== mnmE – tRNA modification GTPase MnmE in Bacillus subtilis ==

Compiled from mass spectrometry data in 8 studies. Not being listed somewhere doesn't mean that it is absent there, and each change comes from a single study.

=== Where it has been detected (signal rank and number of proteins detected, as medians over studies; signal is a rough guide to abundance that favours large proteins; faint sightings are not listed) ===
  cultured cells	no. 590 of 1700 (6 studies, 430 to 1000)
  pellicle biofilm	no. 810 of 2500 (1 study)
  spores and germinating cells	no. 960 of 1500 (1 study)

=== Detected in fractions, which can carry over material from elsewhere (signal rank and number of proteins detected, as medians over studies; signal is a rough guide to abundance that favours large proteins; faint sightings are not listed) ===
  cultured cells, soluble fraction	no. 400 of 1700 (1 study)

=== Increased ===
  ymcA deletion vs wild type, before heat shock — Bacillus subtilis cultures grown in LB medium at 37 °C — 3.4-fold (n=3)
  ymcA deletion vs wild type, 60 min after shift to 54 °C — Bacillus subtilis cultures grown in LB medium at 37 °C — 2.1-fold (n=3)
  ymcA deletion vs wild type, late exponential phase — Bacillus subtilis 168 cells grown in LB — 2.1-fold (n=4)
  ymcA deletion vs (p)ppGpp0 parent, late exponential phase — Bacillus subtilis 168 cells grown in LB — 1.8-fold (n=4)

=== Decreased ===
  transition phase vs late exponential phase, ymcA deletion — Bacillus subtilis 168 cells grown in LB — 1.5-fold (n=4)